== Escherichia coli waaL O-antigen ligase ==

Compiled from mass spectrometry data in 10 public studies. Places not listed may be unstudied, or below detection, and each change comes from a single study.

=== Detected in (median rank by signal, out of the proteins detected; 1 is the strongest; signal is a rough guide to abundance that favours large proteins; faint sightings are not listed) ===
* cultured cells | no. 1500 of 2300 (6 studies, 1400 to 1800)

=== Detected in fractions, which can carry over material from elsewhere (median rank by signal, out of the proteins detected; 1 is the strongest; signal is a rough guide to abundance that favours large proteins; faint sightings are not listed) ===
* cultured cells, membrane vesicles, gradient fraction 4 | no. 590 of 2000 (1 study)

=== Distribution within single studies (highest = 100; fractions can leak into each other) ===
* fractions of cultured cells: membrane vesicles, gradient fraction 4 100, membrane vesicles, gradient fraction 3 93, membrane vesicles, gradient fraction 5 81, membrane vesicles, gradient fraction 2 65, down to membrane vesicles 37

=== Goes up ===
* hfq deletion vs wild type — Escherichia coli K-12 MG1655 cells grown in Gutnick minimal medium and nitrogen-starved for 24 h — 1.5-fold (n=3)

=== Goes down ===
* ssrA deletion vs wild type, both with pMW118 vector — Escherichia coli BW25113 cultures carrying the pMW118 vector — 1.6-fold (n=3)
* fur deletion vs wild type, anaerobic growth — uropathogenic Escherichia coli CFT073 cells grown in MOPS glucose minimal medium — 2.6-fold (n=3)